## VIT_03s0038g04420 (J domain-containing protein), Vitis vinifera

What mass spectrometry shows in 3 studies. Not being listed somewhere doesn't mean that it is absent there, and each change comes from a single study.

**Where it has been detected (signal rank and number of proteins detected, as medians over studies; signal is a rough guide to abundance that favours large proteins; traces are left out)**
leaf petiole (Vitis vinifera with Grapevine red blotch virus) — #540 of 4000 (1 study)
leaf petiole — #570 of 3900 (1 study)
berry mesocarp — #530 of 1400 (1 study)
berry skin — #660 of 1000 (1 study)
leaf (Vitis vinifera with Grapevine red blotch virus) — #1100 of 3000 (1 study)
leaf — #1200 of 2900 (1 study)

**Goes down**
post-veraison vs veraison — berry mesocarp of Niagara Rosada grapevine — 1.6× (n=3)